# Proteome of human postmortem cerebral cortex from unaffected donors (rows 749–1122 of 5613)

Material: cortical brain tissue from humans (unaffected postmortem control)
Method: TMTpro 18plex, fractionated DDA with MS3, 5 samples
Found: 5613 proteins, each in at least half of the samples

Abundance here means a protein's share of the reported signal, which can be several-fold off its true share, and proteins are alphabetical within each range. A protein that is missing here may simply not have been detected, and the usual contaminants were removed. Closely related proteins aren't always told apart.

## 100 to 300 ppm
ABHD10 Palmitoyl-protein thioesterase ABHD10, mitochondrial
ABI2 Abl interactor 2
ABLIM2 Actin-binding LIM protein 2
ACAA2 3-ketoacyl-CoA thiolase, mitochondrial
ACADVL Very long-chain specific acyl-CoA dehydrogenase, mitochondrial
ACAT2 Acetyl-CoA acetyltransferase, cytosolic
ACBD7 Acyl-CoA-binding domain-containing protein 7
ACO1 Cytoplasmic aconitate hydratase
ACOT1 Acyl-coenzyme A thioesterase 1
ADAM22 Disintegrin and metalloproteinase domain-containing protein 22
ADD3 Gamma-adducin
AGK Acylglycerol kinase, mitochondrial
AHNAK2 Protein AHNAK2
AHSA1 Activator of 90 kDa heat shock protein ATPase homolog 1
AIFM1 Apoptosis-inducing factor 1, mitochondrial
AK3 GTP:AMP phosphotransferase AK3, mitochondrial
AK5 Adenylate kinase isoenzyme 5
AKR7A2 Aflatoxin B1 aldehyde reductase member 2
ANKS1B Ankyrin repeat and sterile alpha motif domain-containing protein 1B
ANO8 Anoctamin-8
ANP32A Acidic leucine-rich nuclear phosphoprotein 32 family member A
ANXA1 Annexin A1
ANXA7 Annexin A7
AP1G1 AP-1 complex subunit gamma-1
AP1M1 AP-1 complex subunit mu-1
APEH Acylamino-acid-releasing enzyme
APP Amyloid-beta precursor protein
AQP4 Aquaporin-4
ARHGAP35 Rho GTPase-activating protein 35
ARL8B ADP-ribosylation factor-like protein 8B
ARPC3 Actin-related protein 2/3 complex subunit 3
ARPC4 Actin-related protein 2/3 complex subunit 4
ARRB1 Beta-arrestin-1
ATAD3A ATPase family AAA domain-containing protein 3A
ATG2B Autophagy-related protein 2 homolog B
ATIC Bifunctional purine biosynthesis protein ATIC
ATP5MJ ATP synthase F(0) complex subunit j, mitochondrial
ATP6V1D V-type proton ATPase subunit D
ATP6V1F V-type proton ATPase subunit F
AUH Methylglutaconyl-CoA hydratase, mitochondrial
BDH1 D-beta-hydroxybutyrate dehydrogenase, mitochondrial
BGN Biglycan
BLVRB Flavin reductase (NADPH)
BRK1 Protein BRICK1
BTBD8 BTB/POZ domain-containing protein 8
BZW1 eIF5-mimic protein 2
C1QBP Complement component 1 Q subcomponent-binding protein, mitochondrial
C4B Complement C4-B
CAB39 Calcium-binding protein 39
CADM1 Cell adhesion molecule 1
CAMK1D Calcium/calmodulin-dependent protein kinase type 1D
CAMK2G Calcium/calmodulin-dependent protein kinase type II subunit gamma
CAMSAP2 Calmodulin-regulated spectrin-associated protein 2
CAPN1 Calpain-1 catalytic subunit
CAPN2 Calpain-2 catalytic subunit
CARS1 Cysteine--tRNA ligase, cytoplasmic
CASK Peripheral plasma membrane protein CASK
CAST Calpastatin
CAT Catalase
CD59 CD59 glycoprotein
CD81 CD81 antigen
CDC42BPB Serine/threonine-protein kinase MRCK beta
CDK5 Cyclin-dependent kinase 5
CELF1 CUGBP Elav-like family member 1
CEP170 Centrosomal protein of 170 kDa
CFL2 Cofilin-2
CHCHD6 MICOS complex subunit MIC25
CHMP4B Charged multivesicular body protein 4b
CIT Citron Rho-interacting kinase
CKAP4 Cytoskeleton-associated protein 4
CLIC4 Chloride intracellular channel protein 4
CLSTN1 Calsyntenin-1
CMPK1 UMP-CMP kinase
CNTNAP2 Contactin-associated protein-like 2
COPB1 Coatomer subunit beta
COPS2 COP9 signalosome complex subunit 2
COPS3 COP9 signalosome complex subunit 3
COPS4 COP9 signalosome complex subunit 4
CORO1C Coronin-1C
COTL1 Coactosin-like protein
COX7A2 Cytochrome c oxidase subunit 7A2, mitochondrial
COX7C Cytochrome c oxidase subunit 7C, mitochondrial
CP Ceruloplasmin
CPLX1 Complexin-1
CPNE5 Copine-5
CRAT Carnitine O-acetyltransferase
CRYZ Quinone oxidoreductase
CSE1L Exportin-2
CSTB Cystatin-B
CTBP1 C-terminal-binding protein 1
CTNND1 Catenin delta-1
CTSB Cathepsin B
CUL5 Cullin-5
CYB5R3 NADH-cytochrome b5 reductase 3
DBT Lipoamide acyltransferase component of branched-chain alpha-keto acid dehydrogenase complex, mitochondrial
DCLK2 Serine/threonine-protein kinase DCLK2
DDX39B Spliceosome RNA helicase DDX39B
DDX3X ATP-dependent RNA helicase DDX3X
DDX5 Probable ATP-dependent RNA helicase DDX5
DECR1 2,4-dienoyl-CoA reductase [(3E)-enoyl-CoA-producing], mitochondrial
DGKB Diacylglycerol kinase beta
DGLUCY D-glutamate cyclase, mitochondrial
DIRAS2 GTP-binding protein Di-Ras2
DLG3 Disks large homolog 3
DLGAP3 Disks large-associated protein 3
DNAJA2 DnaJ homolog subfamily A member 2
DNAJB1 DnaJ homolog subfamily B member 1
DYNC1LI1 Cytoplasmic dynein 1 light intermediate chain 1
DYNLRB1 Dynein light chain roadblock-type 1
ECH1 Delta(3,5)-Delta(2,4)-dienoyl-CoA isomerase, mitochondrial
EIF3A Eukaryotic translation initiation factor 3 subunit A
EIF4B Eukaryotic translation initiation factor 4B
EIF4G1 Eukaryotic translation initiation factor 4 gamma 1
EIF4G3 Eukaryotic translation initiation factor 4 gamma 3
EIF4H Eukaryotic translation initiation factor 4H
ENOPH1 Enolase-phosphatase E1
ENSA Alpha-endosulfine
EPHA4 Ephrin type-A receptor 4
EPHX1 Epoxide hydrolase 1
EPN1 Epsin-1
EPS15L1 Epidermal growth factor receptor substrate 15-like 1
ESD S-formylglutathione hydrolase
ETFB Electron transfer flavoprotein subunit beta
FAHD1 Oxaloacetate tautomerase FAHD1, mitochondrial
FARP1 FERM, ARHGEF and pleckstrin domain-containing protein 1
FARSA Phenylalanine--tRNA ligase alpha subunit
FBN1 Fibrillin-1
FBXO2 F-box only protein 2
FHL1 Four and a half LIM domains protein 1
FKBP1A Peptidyl-prolyl cis-trans isomerase FKBP1A
FKBP3 Peptidyl-prolyl cis-trans isomerase FKBP3
FLNC Filamin-C
FMNL2 Formin-like protein 2
FN1 Fibronectin
G3BP2 Ras GTPase-activating protein-binding protein 2
G6PD Glucose-6-phosphate 1-dehydrogenase
GABARAPL2 Gamma-aminobutyric acid receptor-associated protein-like 2
GABBR1 Gamma-aminobutyric acid type B receptor subunit 1
GABRA1 Gamma-aminobutyric acid receptor subunit alpha-1
GAS7 Growth arrest-specific protein 7
GBE1 1,4-alpha-glucan-branching enzyme
GGCT Gamma-glutamylcyclotransferase
GJA1 Gap junction alpha-1 protein
GLG1 Golgi apparatus protein 1
GNAI1 Guanine nucleotide-binding protein G(i) subunit alpha-1
GNAS Guanine nucleotide-binding protein G(s) subunit alpha isoforms XLas
GNAZ Guanine nucleotide-binding protein G(z) subunit alpha
GNG7 Guanine nucleotide-binding protein G(I)/G(S)/G(O) subunit gamma-7
GPHN Gephyrin
GPR158 Metabotropic glycine receptor
GPS1 COP9 signalosome complex subunit 1
GPX4 Phospholipid hydroperoxide glutathione peroxidase GPX4
GRB2 Growth factor receptor-bound protein 2
GRHPR Glyoxylate reductase/hydroxypyruvate reductase
GRIN1 Glutamate receptor ionotropic, NMDA 1
GRIPAP1 GRIP1-associated protein 1
GSK3B Glycogen synthase kinase-3 beta
GSPT1 Eukaryotic peptide chain release factor GTP-binding subunit ERF3A
GSS Glutathione synthetase
GSTM2 Glutathione S-transferase Mu 2
GUCY1B1 Guanylate cyclase soluble subunit beta-1
H2AC21 Histone H2A type 2-B
H3-7 Histone H3-7
HACD3 Very-long-chain (3R)-3-hydroxyacyl-CoA dehydratase 3
HBG1 Hemoglobin subunit gamma-1
HIBCH 3-hydroxyisobutyryl-CoA hydrolase, mitochondrial
HNRNPA1/HNRNPA1L2/HNRNPA1L3 Heterogeneous nuclear ribonucleoprotein A1
HNRNPDL Heterogeneous nuclear ribonucleoprotein D-like
HNRNPR Heterogeneous nuclear ribonucleoprotein R
HNRNPUL2 Heterogeneous nuclear ribonucleoprotein U-like protein 2
HP1BP3 Heterochromatin protein 1-binding protein 3
HRAS GTPase HRas
HSPA6/HSPA7 Heat shock 70 kDa protein 6
HSPB1 Heat shock protein beta-1
HUWE1 E3 ubiquitin-protein ligase HUWE1
IARS1 Isoleucine--tRNA ligase, cytoplasmic
IDH1 Isocitrate dehydrogenase [NADP] cytoplasmic
IGSF21 Immunoglobulin superfamily member 21
ILF3 Interleukin enhancer-binding factor 3
IMPA1 Inositol monophosphatase 1
IVD Isovaleryl-CoA dehydrogenase, mitochondrial
KBTBD11 Kelch repeat and BTB domain-containing protein 11
KCTD16 BTB/POZ domain-containing protein KCTD16
KHSRP Far upstream element-binding protein 2
KIAA1217 Sickle tail protein homolog
KIF1A Kinesin-like protein KIF1A
LAMA5 Laminin subunit alpha-5
LAMC1 Laminin subunit gamma-1
LANCL2 LanC-like protein 2
LAP3 Cytosol aminopeptidase
LRRC47 Leucine-rich repeat-containing protein 47
LRRC57 Leucine-rich repeat-containing protein 57
MAG Myelin-associated glycoprotein
MAOA Amine oxidase [flavin-containing] A
MAP1LC3A Microtubule-associated protein 1 light chain 3 alpha
MAPK10 Mitogen-activated protein kinase 10
ME1 NADP-dependent malic enzyme
ME2 NAD-dependent malic enzyme, mitochondrial
MGST3 Glutathione S-transferase 3, mitochondrial
MINK1 Misshapen-like kinase 1
MPP2 MAGUK p55 subfamily member 2
MTCH2 Mitochondrial carrier homolog 2
MTCL3 Microtubule cross-linking factor 3
MYL12A/MYL12B Myosin regulatory light chain 12A
MYL6 Myosin light polypeptide 6
MYL6B Myosin light chain 6B
NAMPT Nicotinamide phosphoribosyltransferase
NAP1L4 Nucleosome assembly protein 1-like 4
NARS1 Asparagine--tRNA ligase, cytoplasmic
NCALD Neurocalcin-delta
NCEH1 Neutral cholesterol ester hydrolase 1
NDRG1 Protein NDRG1
NDUFA12 NADH dehydrogenase [ubiquinone] 1 alpha subcomplex subunit 12
NDUFA6 NADH dehydrogenase [ubiquinone] 1 alpha subcomplex subunit 6
NDUFB6 NADH dehydrogenase [ubiquinone] 1 beta subcomplex subunit 6
NDUFB7 NADH dehydrogenase [ubiquinone] 1 beta subcomplex subunit 7
NDUFB9 NADH dehydrogenase [ubiquinone] 1 beta subcomplex subunit 9
NDUFC2/NDUFC2-KCTD14 NADH dehydrogenase [ubiquinone] 1 subunit C2
NDUFS4 NADH dehydrogenase [ubiquinone] iron-sulfur protein 4, mitochondrial
NDUFS6 NADH dehydrogenase [ubiquinone] iron-sulfur protein 6, mitochondrial
NDUFS7 NADH dehydrogenase [ubiquinone] iron-sulfur protein 7, mitochondrial
NDUFS8 NADH dehydrogenase [ubiquinone] iron-sulfur protein 8, mitochondrial
NECTIN1 Nectin-1
NIT2 Omega-amidase NIT2
NONO Non-POU domain-containing octamer-binding protein
NPTX1 Neuronal pentraxin-1
NRXN1 Neurexin-1
NTM Neurotrimin
NTRK2 BDNF/NT-3 growth factors receptor
NUDC Nuclear migration protein nudC
NUDT3 Diphosphoinositol polyphosphate phosphohydrolase 1
NUMBL Numb-like protein
NUTF2 Nuclear transport factor 2
OAT Ornithine aminotransferase, mitochondrial
OGDHL 2-oxoglutarate dehydrogenase-like, mitochondrial
OMG Oligodendrocyte-myelin glycoprotein
OPTN Optineurin
PACS1 Phosphofurin acidic cluster sorting protein 1
PAICS Bifunctional phosphoribosylaminoimidazole carboxylase/phosphoribosylaminoimidazole succinocarboxamide synthetase
PAK3 Serine/threonine-protein kinase PAK 3
PALS2 Protein PALS2
PARP1 Poly [ADP-ribose] polymerase 1
PCCA Propionyl-CoA carboxylase alpha chain, mitochondrial
PCDH1 Protocadherin-1
PCDH9 Protocadherin-9
PDHX Pyruvate dehydrogenase protein X component, mitochondrial
PDIA4 Protein disulfide-isomerase A4
PDXK Pyridoxal kinase
PDXP Chronophin
PHACTR1 Phosphatase and actin regulator 1
PHPT1 14 kDa phosphohistidine phosphatase
PIP5K1C Phosphatidylinositol 4-phosphate 5-kinase type-1 gamma
PLS3 Plastin-3
PPFIA2 Liprin-alpha-2
PPIF Peptidyl-prolyl cis-trans isomerase F, mitochondrial
PPME1 Protein phosphatase methylesterase 1
PPP1R12A Protein phosphatase 1 regulatory subunit 12A
PPP1R7 Protein phosphatase 1 regulatory subunit 7
PPP3CB Serine/threonine-protein phosphatase 2B catalytic subunit beta isoform
PREPL Prolyl endopeptidase-like
PRPS1 Ribose-phosphate pyrophosphokinase 1
PSMA1 Proteasome subunit alpha type-1
PSMA4 Proteasome subunit alpha type-4
PSMA5 Proteasome subunit alpha type-5
PSMC1 26S proteasome regulatory subunit 4
PSMC2 26S proteasome regulatory subunit 7
PSMC5 26S proteasome regulatory subunit 8
PSMC6 26S proteasome regulatory subunit 10B
PSMD11 26S proteasome non-ATPase regulatory subunit 11
PSMD3 26S proteasome non-ATPase regulatory subunit 3
PTGES2 Prostaglandin E synthase 2
PTGES3 Prostaglandin E synthase 3
PTMS Parathymosin
PTPRD Receptor-type tyrosine-protein phosphatase delta
RAB10 Ras-related protein Rab-10
RAB1A Ras-related protein Rab-1A
RAB35 Ras-related protein Rab-35
RAB3GAP2 Rab3 GTPase-activating protein non-catalytic subunit
RAB5C Ras-related protein Rab-5C
RANBP1 Ran-specific GTPase-activating protein
RANBP2 E3 SUMO-protein ligase RanBP2
RAP2A Ras-related protein Rap-2a
RAPGEF2 Rap guanine nucleotide exchange factor 2
RARS1 Arginine--tRNA ligase, cytoplasmic
RASGRF2 Ras-specific guanine nucleotide-releasing factor 2
RBMX RNA-binding motif protein, X chromosome
RBP1 Retinol-binding protein 1
RDX Radixin
REEP5 Receptor expression-enhancing protein 5
RGS7 Regulator of G-protein signaling 7
RIMS1 Regulating synaptic membrane exocytosis protein 1
RPL10A Large ribosomal subunit protein uL1
RPL17 Large ribosomal subunit protein uL22
RPL35 Large ribosomal subunit protein uL29
RPL7A Large ribosomal subunit protein eL8
RPLP0/RPLP0P6 Large ribosomal subunit protein uL10
RPS10/RPS10P5 Small ribosomal subunit protein eS10
RPS13 Small ribosomal subunit protein uS15
RPS2 Small ribosomal subunit protein uS5
RPS24 Small ribosomal subunit protein eS24
RPS3 Small ribosomal subunit protein uS3
RPS6 Small ribosomal subunit protein eS6
RTRAF RNA transcription, translation and transport factor protein
S100A13 Protein S100-A13
S100A6 Protein S100-A6
SAMM50 Sorting and assembly machinery component 50 homolog
SAR1A Small COPII coat GTPase SAR1A
SCAMP5 Secretory carrier-associated membrane protein 5
SCCPDH Saccharopine dehydrogenase-like oxidoreductase
SCG2 Secretogranin-2
SEC14L2 SEC14-like protein 2
SEC22B Vesicle-trafficking protein SEC22b
SEC31A Protein transport protein Sec31A
SEPTIN6 Septin-6
SFXN3 Sideroflexin-3
SH3BGRL Adapter SH3BGRL
SH3BGRL3 SH3 domain-binding glutamic acid-rich-like protein 3
SH3GL1 Endophilin-A2
SHANK2 SH3 and multiple ankyrin repeat domains protein 2
SHTN1 Shootin-1
SLC12A2 Solute carrier family 12 member 2
SLC44A2 Choline transporter-like protein 2
SLK STE20-like serine/threonine-protein kinase
SND1 Staphylococcal nuclease domain-containing protein 1
SNTA1 Alpha-1-syntrophin
SNX1 Sorting nexin-1
SNX2 Sorting nexin-2
SNX3 Sorting nexin-3
SNX5 Sorting nexin-5
SORBS1 Sorbin and SH3 domain-containing protein 1
SPTA1 Spectrin alpha chain, erythrocytic 1
SRGAP3 SLIT-ROBO Rho GTPase-activating protein 3
SSBP1 Single-stranded DNA-binding protein, mitochondrial
STAM Signal transducing adapter molecule 1
STMN2 Stathmin-2
STRAP Serine-threonine kinase receptor-associated protein
SUGT1 Protein SGT1 homolog
SV2B Synaptic vesicle glycoprotein 2B
SYT7 Synaptotagmin-7
TBC1D24 TBC1 domain family member 24
TBCB Tubulin-folding cofactor B
TCEAL3 Transcription elongation factor A protein-like 3
TFAM Transcription factor A, mitochondrial
TNC Tenascin
TNPO2 Transportin-2
TPD52 Tumor protein D52
TPP2 Tripeptidyl-peptidase 2
TRIO Triple functional domain protein
TUBB6 Tubulin beta-6 chain
TWF2 Twinfilin-2
TXNL1 Thioredoxin-like protein 1
TXNRD1 Thioredoxin reductase 1, cytoplasmic
UBA6 Ubiquitin-like modifier-activating enzyme 6
UBE2L3/UBE2L5 Ubiquitin-conjugating enzyme E2 L3
UBE2M NEDD8-conjugating enzyme Ubc12
UBE2O (E3-independent) E2 ubiquitin-conjugating enzyme
UBE2V2 Ubiquitin-conjugating enzyme E2 variant 2
UBR4 E3 ubiquitin-protein ligase UBR4
UBXN6 UBX domain-containing protein 6
UNC13A Protein unc-13 homolog A
UQCR10 Cytochrome b-c1 complex subunit 9
USO1 General vesicular transport factor p115
USP7 Ubiquitin carboxyl-terminal hydrolase 7
VPS13A Intermembrane lipid transfer protein VPS13A
VPS13C Intermembrane lipid transfer protein VPS13C
VPS29 Vacuolar protein sorting-associated protein 29
WARS1 Tryptophan--tRNA ligase, cytoplasmic
WDR44 WD repeat-containing protein 44
WDR47 WD repeat-containing protein 47
WDR48 WD repeat-containing protein 48
XPNPEP1 Xaa-Pro aminopeptidase 1
XPO1 Exportin-1
ZC2HC1A Zinc finger C2HC domain-containing protein 1A
ZNF648 Zinc finger protein 648